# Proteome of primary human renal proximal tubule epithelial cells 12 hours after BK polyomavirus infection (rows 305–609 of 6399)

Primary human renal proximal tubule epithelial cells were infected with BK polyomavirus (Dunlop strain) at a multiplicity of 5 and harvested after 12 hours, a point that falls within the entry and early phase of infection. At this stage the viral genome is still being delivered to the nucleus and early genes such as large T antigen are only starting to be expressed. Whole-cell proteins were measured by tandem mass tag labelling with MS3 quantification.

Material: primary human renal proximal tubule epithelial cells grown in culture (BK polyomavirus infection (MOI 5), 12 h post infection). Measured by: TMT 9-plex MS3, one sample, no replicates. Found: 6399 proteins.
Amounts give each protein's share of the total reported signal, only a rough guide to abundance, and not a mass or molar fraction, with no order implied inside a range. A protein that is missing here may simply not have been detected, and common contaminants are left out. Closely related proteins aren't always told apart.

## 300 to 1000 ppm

| gene | accession | protein name |
| --- | --- | --- |
| AARS1 | P49588 | Alanine--tRNA ligase, cytoplasmic |
| ACADM | Q5T4U5 | Medium-chain specific acyl-CoA dehydrogenase, mitochondrial |
| ACADVL | P49748 | Very long-chain specific acyl-CoA dehydrogenase, mitochondrial |
| ACIN1 | Q9UKV3 | Apoptotic chromatin condensation inducer in the nucleus |
| ACO1 | P21399 | Cytoplasmic aconitate hydratase |
| ACSL1 | P33121 | Long-chain-fatty-acid--CoA ligase 1 |
| ACSL4 | O60488 | Long-chain-fatty-acid--CoA ligase 4 |
| ACTR2 | P61160 | Actin-related protein 2 |
| ACTR3 | P61158 | Actin-related protein 3 |
| ACY1 | B4DNW0 | Aminoacylase-1 |
| AFG3L2 | Q9Y4W6 | Mitochondrial inner membrane m-AAA protease component AFG3L2 |
| AGPS | O00116 | Alkyldihydroxyacetonephosphate synthase, peroxisomal |
| AIFM1 | O95831 | Apoptosis-inducing factor 1, mitochondrial |
| AK4 | P27144 | Adenylate kinase 4, mitochondrial |
| AKAP9 | Q99996 | A-kinase anchor protein 9 |
| AKR1B1 | P15121 | Aldo-keto reductase family 1 member B1 |
| ALDH18A1 | P54886 | Delta-1-pyrroline-5-carboxylate synthase |
| ALDH1A2 | O94788 | Retinal dehydrogenase 2 |
| ALDH4A1 | P30038 | Delta-1-pyrroline-5-carboxylate dehydrogenase, mitochondrial |
| ALDH6A1 | Q02252 | Methylmalonate-semialdehyde/malonate-semialdehyde dehydrogenase [acylating], mitochondrial |
| ANP32A | P39687 | Acidic leucine-rich nuclear phosphoprotein 32 family member A |
| ANXA2 | P07355 | Annexin A2 |
| AP2M1 | E9PFW3 | AP-2 complex subunit mu |
| APEX1 | P27695 | DNA repair nuclease/redox regulator APEX1 |
| APP | P05067 | Amyloid-beta precursor protein |
| ARCN1 | B0YIW6 | Coatomer subunit delta |
| ARFGEF1 | Q9Y6D6 | Brefeldin A-inhibited guanine nucleotide-exchange protein 1 |
| ARHGAP1 | Q07960 | Rho GTPase-activating protein 1 |
| ARHGAP29 | Q52LW3 | Rho GTPase-activating protein 29 |
| ARHGDIA | P52565 | Rho GDP-dissociation inhibitor 1 |
| ARPC1B | O15143 | Actin-related protein 2/3 complex subunit 1B |
| ASL | P04424 | Argininosuccinate lyase |
| ATAD3B | Q5T9A4 | ATPase family AAA domain-containing protein 3B |
| ATP5PB | P24539 | ATP synthase peripheral stalk subunit b, mitochondrial |
| ATP5PO | P48047 | ATP synthase peripheral stalk subunit OSCP, mitochondrial |
| ATP6V1A | P38606 | V-type proton ATPase catalytic subunit A |
| ATP6V1B2 | P21281 | V-type proton ATPase subunit B, brain isoform |
| ATP6V1E1 | P36543 | V-type proton ATPase subunit E 1 |
| ATP6V1F | Q16864 | V-type proton ATPase subunit F |
| ATXN2L | Q8WWM7 | Ataxin-2-like protein |
| BANF1 | O75531 | Barrier-to-autointegration factor |
| BCLAF1 | Q9NYF8 | Bcl-2-associated transcription factor 1 |
| BICC1 | Q9H694 | Protein bicaudal C homolog 1 |
| CACYBP | Q9HB71 | Calcyclin-binding protein |
| CAD | P27708 | Multifunctional protein CAD |
| CAND1 | Q86VP6 | Cullin-associated NEDD8-dissociated protein 1 |
| CAPN1 | P07384 | Calpain-1 catalytic subunit |
| CAPZB | B1AK88 | F-actin-capping protein subunit beta |
| CASK | O14936 | Peripheral plasma membrane protein CASK |
| CAT | P04040 | Catalase |
| CAVIN1 | Q6NZI2 | Caveolae-associated protein 1 |
| CD2AP | Q9Y5K6 | CD2-associated protein |
| CD63 | P08962 | CD63 antigen |
| CDC42 | P60953 | Cell division control protein 42 homolog |
| CDC42BPB | Q9Y5S2 | Serine/threonine-protein kinase MRCK beta |
| CGNL1 | Q0VF96 | Cingulin-like protein 1 |
| CHMP1A | Q9HD42 | Charged multivesicular body protein 1a |
| CHMP4B | Q9H444 | Charged multivesicular body protein 4b |
| CKAP4 | Q07065 | Cytoskeleton-associated protein 4 |
| CKB | P12277 | Creatine kinase B-type |
| CLIP1 | P30622 | CAP-Gly domain-containing linker protein 1 |
| CNN2 | B4DUT8 | Calponin-2 |
| CNN3 | Q15417 | Calponin-3 |
| COPB1 | P53618 | Coatomer subunit beta |
| COX4I1 | P13073 | Cytochrome c oxidase subunit 4 isoform 1, mitochondrial |
| CPD | O75976 | Carboxypeptidase D |
| CRYZ | Q08257 | Quinone oxidoreductase |
| DARS1 | P14868 | Aspartate--tRNA ligase, cytoplasmic |
| DBN1 | Q16643 | Drebrin |
| DBNL | Q9UJU6 | Drebrin-like protein |
| DDB1 | Q16531 | DNA damage-binding protein 1 |
| DDX1 | Q92499 | ATP-dependent RNA helicase DDX1 |
| DDX46 | Q7L014 | Probable ATP-dependent RNA helicase DDX46 |
| DDX5 | J3KTA4 | Probable ATP-dependent RNA helicase DDX5 |
| DLD | P09622 | Dihydrolipoyl dehydrogenase, mitochondrial |
| DLST | P36957 | Dihydrolipoyllysine-residue succinyltransferase component of 2-oxoglutarate dehydrogenase complex, mitochondrial |
| DNM1L | O00429 | Dynamin-1-like protein |
| DOCK7 | Q96N67 | Dedicator of cytokinesis protein 7 |
| DPYSL2 | Q16555 | Dihydropyrimidinase-related protein 2 |
| DSG2 | Q14126 | Desmoglein-2 |
| EFTUD2 | Q15029 | 116 kDa U5 small nuclear ribonucleoprotein component |
| EHD2 | Q9NZN4 | EH domain-containing protein 2 |
| EHHADH | Q08426 | Peroxisomal bifunctional enzyme |
| EIF2A | Q9BY44 | Eukaryotic translation initiation factor 2A |
| EIF2S1 | P05198 | Eukaryotic translation initiation factor 2 subunit 1 |
| EIF2S3 | P41091 | Eukaryotic translation initiation factor 2 subunit 3 |
| EIF3I | Q13347 | Eukaryotic translation initiation factor 3 subunit I |
| EIF4A2 | Q14240 | Eukaryotic initiation factor 4A-II |
| EIF4G2 | P78344 | Eukaryotic translation initiation factor 4 gamma 2 |
| ENO3 | P13929 | Beta-enolase |
| ENPEP | Q07075 | Glutamyl aminopeptidase |
| ERC1 | Q8IUD2 | ELKS/Rab6-interacting/CAST family member 1 |
| ERP29 | P30040 | Endoplasmic reticulum resident protein 29 |
| FAM120A | Q9NZB2 | Constitutive coactivator of PPAR-gamma-like protein 1 |
| FARP1 | Q9Y4F1 | FERM, ARHGEF and pleckstrin domain-containing protein 1 |
| FARSB | Q9NSD9 | Phenylalanine--tRNA ligase beta subunit |
| FERMT2 | Q96AC1 | Fermitin family homolog 2 |
| FH | P07954 | Fumarate hydratase, mitochondrial |
| FKBP5 | Q13451 | Peptidyl-prolyl cis-trans isomerase FKBP5 |
| FLOT1 | O75955 | Flotillin-1 |
| FSCN1 | Q16658 | Fascin |
| FTH1 | P02794 | Ferritin heavy chain |
| FUCA1 | P04066 | Tissue alpha-L-fucosidase |
| GALNT2 | Q10471 | Polypeptide N-acetylgalactosaminyltransferase 2 |
| GANAB | Q14697 | Neutral alpha-glucosidase AB |
| GART | P22102 | Trifunctional purine biosynthetic protein adenosine-3 |
| GBA1 | P04062 | Lysosomal acid glucosylceramidase |
| GBE1 | Q04446 | 1,4-alpha-glucan-branching enzyme |
| GCC2 | Q8IWJ2 | GRIP and coiled-coil domain-containing protein 2 |
| GDA | Q9Y2T3 | Guanine deaminase |
| GLRX3 | O76003 | Glutaredoxin-3 |
| GLS | O94925 | Glutaminase kidney isoform, mitochondrial |
| GNB2 | P62879 | Guanine nucleotide-binding protein G(I)/G(S)/G(T) subunit beta-2 |
| GOT1 | P17174 | Aspartate aminotransferase, cytoplasmic |
| GOT2 | P00505 | Aspartate aminotransferase, mitochondrial |
| GSPT1 | P15170 | Eukaryotic peptide chain release factor GTP-binding subunit ERF3A |
| H1-5 | P16401 | Histone H1.5 |
| H3BN98 | H3BN98 | 40S ribosomal protein S15a |
| H3C1 | P68431 | Histone H3.1 |
| HDGF | P51858 | Hepatoma-derived growth factor |
| HKDC1 | Q2TB90 | Hexokinase HKDC1 |
| HNRNPA3 | P51991 | Heterogeneous nuclear ribonucleoprotein A3 |
| HNRNPD | Q14103 | Heterogeneous nuclear ribonucleoprotein D0 |
| HNRNPDL | O14979 | Heterogeneous nuclear ribonucleoprotein D-like |
| HNRNPF | P52597 | Heterogeneous nuclear ribonucleoprotein F |
| HNRNPUL2 | Q1KMD3 | Heterogeneous nuclear ribonucleoprotein U-like protein 2 |
| HYOU1 | Q9Y4L1 | Hypoxia up-regulated protein 1 |
| IDE | P14735 | Insulin-degrading enzyme |
| IGF2R | P11717 | Cation-independent mannose-6-phosphate receptor |
| ILK | Q13418 | Scaffold protein ILK |
| ITGAV | P06756 | Integrin alpha-V |
| ITGB3 | P05106 | Integrin beta-3 |
| ITPR3 | Q14573 | Inositol 1,4,5-trisphosphate-gated calcium channel ITPR3 |
| IVD | P26440 | Isovaleryl-CoA dehydrogenase, mitochondrial |
| KHDRBS1 | Q07666 | KH domain-containing, RNA-binding, signal transduction-associated protein 1 |
| KHSRP | Q92945 | Far upstream element-binding protein 2 |
| LACTB2 | Q53H82 | Endoribonuclease LACTB2 |
| LAMA5 | O15230 | Laminin subunit alpha-5 |
| LAMB1 | G3XAI2 | Laminin subunit beta-1 |
| LAMC1 | P11047 | Laminin subunit gamma-1 |
| LARS1 | Q9P2J5 | Leucine--tRNA ligase, cytoplasmic |
| LIMA1 | Q9UHB6 | LIM domain and actin-binding protein 1 |
| LMNB1 | P20700 | Lamin-B1 |
| LONP1 | P36776 | Lon protease homolog, mitochondrial |
| LRRFIP1 | Q32MZ4 | Leucine-rich repeat flightless-interacting protein 1 |
| LYPLA2 | O95372 | Acyl-protein thioesterase 2 |
| MACROH2A1 | O75367 | Core histone macro-H2A.1 |
| MAOA | P21397 | Amine oxidase [flavin-containing] A |
| MAPK1 | P28482 | Mitogen-activated protein kinase 1 |
| MATR3 | A8MXP9 | Matrin-3 |
| MCCC2 | Q9HCC0 | Methylcrotonoyl-CoA carboxylase beta chain, mitochondrial |
| MDH1 | P40925 | Malate dehydrogenase, cytoplasmic |
| MET | P08581 | Hepatocyte growth factor receptor |
| MIA3 | Q5JRA6 | Transport and Golgi organization protein 1 homolog |
| MKI67 | P46013 | Proliferation marker protein Ki-67 |
| MYL12A | J3QRS3 | Myosin regulatory light chain 12A |
| MYL6B | P14649 | Myosin light chain 6B |
| MYO1B | O43795 | Unconventional myosin-Ib |
| MYO1E | Q12965 | Unconventional myosin-Ie |
| NANS | Q9NR45 | N-acetylneuraminate-9-phosphate synthase |
| NAP1L1 | P55209 | Nucleosome assembly protein 1-like 1 |
| NAPG | Q99747 | Gamma-soluble NSF attachment protein |
| NARS1 | O43776 | Asparagine--tRNA ligase, cytoplasmic |
| NASP | P49321 | Nuclear autoantigenic sperm protein |
| NDUFS1 | P28331 | NADH-ubiquinone oxidoreductase 75 kDa subunit, mitochondrial |
| NIBAN1 | Q9BZQ8 | Protein Niban 1 |
| NOP58 | Q9Y2X3 | Nucleolar protein 58 |
| NPC1 | O15118 | NPC intracellular cholesterol transporter 1 |
| NSF | P46459 | Vesicle-fusing ATPase |
| NUDC | Q9Y266 | Nuclear migration protein nudC |
| NUMA1 | Q14980 | Nuclear mitotic apparatus protein 1 |
| NUTF2 | P61970 | Nuclear transport factor 2 |
| OCIAD2 | Q56VL3 | OCIA domain-containing protein 2 |
| OPTN | Q96CV9 | Optineurin |
| OXCT1 | P55809 | Succinyl-CoA:3-ketoacid coenzyme A transferase 1, mitochondrial |
| PABPC4 | Q13310 | Polyadenylate-binding protein 4 |
| PACSIN2 | Q9UNF0 | Protein kinase C and casein kinase substrate in neurons protein 2 |
| PAFAH1B1 | P43034 | Platelet-activating factor acetylhydrolase IB subunit beta |
| PAICS | P22234 | Bifunctional phosphoribosylaminoimidazole carboxylase/phosphoribosylaminoimidazole succinocarboxamide synthetase |
| PARK7 | Q99497 | Parkinson disease protein 7 |
| PCBP2 | Q15366 | Poly(rC)-binding protein 2 |
| PCCA | P05165 | Propionyl-CoA carboxylase alpha chain, mitochondrial |
| PDCD11 | Q14690 | Protein RRP5 homolog |
| PDHA1 | P08559 | Pyruvate dehydrogenase E1 component subunit alpha, somatic form, mitochondrial |
| PGD | P52209 | 6-phosphogluconate dehydrogenase, decarboxylating |
| PGM1 | P36871 | Phosphoglucomutase-1 |
| PITRM1 | Q5JRX3 | Presequence protease, mitochondrial |
| PLAA | Q9Y263 | Phospholipase A-2-activating protein |
| PLEKHA5 | Q9HAU0 | Pleckstrin homology domain-containing family A member 5 |
| PLOD2 | O00469 | Procollagen-lysine,2-oxoglutarate 5-dioxygenase 2 |
| PLS3 | P13797 | Plastin-3 |
| POLDIP3 | Q9BY77 | Polymerase delta-interacting protein 3 |
| POR | P16435 | NADPH--cytochrome P450 reductase |
| PPA1 | Q15181 | Inorganic pyrophosphatase |
| PPA2 | Q9H2U2 | Inorganic pyrophosphatase 2, mitochondrial |
| PPIB | P23284 | Peptidyl-prolyl cis-trans isomerase B |
| PPP1R12A | O14974 | Protein phosphatase 1 regulatory subunit 12A |
| PPP5C | P53041 | Serine/threonine-protein phosphatase 5 |
| PRDX2 | P32119 | Peroxiredoxin-2 |
| PSAT1 | Q9Y617 | Phosphoserine aminotransferase |
| PSMA4 | P25789 | Proteasome subunit alpha type-4 |
| PSMA7 | O14818 | Proteasome subunit alpha type-7 |
| PSMC3 | P17980 | 26S proteasome regulatory subunit 6A |
| PSMD12 | O00232 | 26S proteasome non-ATPase regulatory subunit 12 |
| PSMD14 | O00487 | 26S proteasome non-ATPase regulatory subunit 14 |
| PSMD3 | O43242 | 26S proteasome non-ATPase regulatory subunit 3 |
| PSMD4 | Q5VWC4 | 26S proteasome non-ATPase regulatory subunit 4 |
| PTPN11 | Q06124 | Tyrosine-protein phosphatase non-receptor type 11 |
| QARS1 | P47897 | Glutamine--tRNA ligase |
| RAB13 | P51153 | Ras-related protein Rab-13 |
| RAB8A | P61006 | Ras-related protein Rab-8A |
| RAD50 | Q92878 | DNA repair protein RAD50 |
| RAI14 | Q9P0K7 | Ankycorbin |
| RANGAP1 | P46060 | Ran GTPase-activating protein 1 |
| RARS1 | P54136 | Arginine--tRNA ligase, cytoplasmic |
| RBM14 | Q96PK6 | RNA-binding protein 14 |
| RBM39 | Q14498 | RNA-binding protein 39 |
| RBMX | P38159 | RNA-binding motif protein, X chromosome |
| RCN1 | Q15293 | Reticulocalbin-1 |
| RDX | P35241 | Radixin |
| RNF213 | Q63HN8 | E3 ubiquitin-protein ligase RNF213 |
| RO60 | P10155 | RNA-binding protein RO60 |
| ROCK2 | O75116 | Rho-associated protein kinase 2 |
| RPL10A | P62906 | Large ribosomal subunit protein uL1 |
| RPL11 | P62913 | Large ribosomal subunit protein uL5 |
| RPL13 | P26373 | Large ribosomal subunit protein eL13 |
| RPL21 | P46778 | Large ribosomal subunit protein eL21 |
| RPL30 | P62888 | Large ribosomal subunit protein eL30 |
| RPL35 | P42766 | Large ribosomal subunit protein uL29 |
| RPL37A | P61513 | Large ribosomal subunit protein eL43 |
| RPL7 | P18124 | Large ribosomal subunit protein uL30 |
| RPL7A | P62424 | Large ribosomal subunit protein eL8 |
| RPL9 | P32969 | Large ribosomal subunit protein uL6 |
| RPLP2 | P05387 | Large ribosomal subunit protein P2 |
| RPN2 | P04844 | Dolichyl-diphosphooligosaccharide--protein glycosyltransferase subunit 2 |
| RPS12 | P25398 | Small ribosomal subunit protein eS12 |
| RPS16 | P62249 | Small ribosomal subunit protein uS9 |
| RPS19 | P39019 | Small ribosomal subunit protein eS19 |
| RPS23 | P62266 | Small ribosomal subunit protein uS12 |
| RPS27A | P62979 | Ubiquitin-ribosomal protein eS31 fusion protein |
| RPS5 | P46782 | Small ribosomal subunit protein uS7 |
| RPS7 | P62081 | Small ribosomal subunit protein eS7 |
| RPS8 | P62241 | Small ribosomal subunit protein eS8 |
| RTCB | Q9Y3I0 | RNA-splicing ligase RtcB homolog |
| RUVBL1 | Q9Y265 | RuvB-like 1 |
| RUVBL2 | Q9Y230 | RuvB-like 2 |
| S100A11 | P31949 | Protein S100-A11 |
| SARS | Q5T5C7 | Serine--tRNA ligase, cytoplasmic |
| SCEL | O95171 | Sciellin |
| SCP2 | P22307 | Sterol carrier protein 2 |
| SDF4 | Q9BRK5 | 45 kDa calcium-binding protein |
| SEPTIN7 | Q16181 | Septin-7 |
| SERBP1 | Q8NC51 | SERPINE1 mRNA-binding protein 1 |
| SERPINH1 | P50454 | Serpin H1 |
| SET | Q01105 | Protein SET |
| SF3A1 | Q15459 | Splicing factor 3A subunit 1 |
| SF3B1 | O75533 | Splicing factor 3B subunit 1 |
| SF3B2 | Q13435 | Splicing factor 3B subunit 2 |
| SHMT1 | P34896 | Serine hydroxymethyltransferase, cytosolic |
| SKIC3 | Q6PGP7 | Superkiller complex protein 3 |
| SLC25A3 | Q00325 | Solute carrier family 25 member 3 |
| SMC1A | Q14683 | Structural maintenance of chromosomes protein 1A |
| SMS | P52788 | Spermine synthase |
| SNRNP70 | P08621 | U1 small nuclear ribonucleoprotein 70 kDa |
| SNX2 | O60749 | Sorting nexin-2 |
| SNX6 | Q9UNH7 | Sorting nexin-6 |
| SOD2 | P04179 | Superoxide dismutase [Mn], mitochondrial |
| SON | P18583 | Protein SON |
| SORD | Q00796 | Sorbitol dehydrogenase |
| SPATS2L | Q9NUQ6 | SPATS2-like protein |
| STAT1 | P42224 | Signal transducer and activator of transcription 1-alpha/beta |
| STXBP2 | Q15833 | Syntaxin-binding protein 2 |
| SUCLG2 | Q96I99 | Succinate--CoA ligase [GDP-forming] subunit beta, mitochondrial |
| SUPT16H | Q9Y5B9 | FACT complex subunit SPT16 |
| SYNE1 | Q8NF91 | Nesprin-1 |
| TCP1 | P17987 | T-complex protein 1 subunit alpha |
| TMED10 | P49755 | Transmembrane emp24 domain-containing protein 10 |
| TNIK | Q9UKE5 | TRAF2 and NCK-interacting protein kinase |
| TNKS1BP1 | Q9C0C2 | 182 kDa tankyrase-1-binding protein |
| TNS1 | E9PGF5 | Tensin-1 |
| TP53BP1 | Q12888 | TP53-binding protein 1 |
| TPM3 | P06753 | Tropomyosin alpha-3 chain |
| TPP2 | Q5VZU9 | Tripeptidyl-peptidase 2 |
| TRIM25 | Q14258 | E3 ubiquitin/ISG15 ligase TRIM25 |
| TWF1 | Q12792 | Twinfilin-1 |
| TXNDC5 | Q8NBS9 | Thioredoxin domain-containing protein 5 |
| UBTF | P17480 | Nucleolar transcription factor 1 |
| UGDH | O60701 | UDP-glucose 6-dehydrogenase |
| UGP2 | E7EUC7 | UTP--glucose-1-phosphate uridylyltransferase |
| UQCRC1 | P31930 | Cytochrome b-c1 complex subunit 1, mitochondrial |
| USO1 | O60763 | General vesicular transport factor p115 |
| USP14 | P54578 | Ubiquitin carboxyl-terminal hydrolase 14 |
| UTRN | P46939 | Utrophin |
| VAPA | Q9P0L0 | Vesicle-associated membrane protein-associated protein A |
| VDAC3 | Q9Y277 | Non-selective voltage-gated ion channel VDAC3 |
| VPS13C | Q709C8 | Intermembrane lipid transfer protein VPS13C |
| VPS35 | Q96QK1 | Vacuolar protein sorting-associated protein 35 |
| YARS1 | P54577 | Tyrosine--tRNA ligase, cytoplasmic |
| YBX3 | P16989 | Y-box-binding protein 3 |
| YWHAG | P61981 | 14-3-3 protein gamma |
| YWHAH | Q04917 | 14-3-3 protein eta |
| YWHAQ | P27348 | 14-3-3 protein theta |
| YWHAZ | P63104 | 14-3-3 protein zeta/delta |
| ZC3HAV1 | C9J6P4 | Zinc finger CCCH-type antiviral protein 1 |
| ZYX | Q15942 | Zyxin |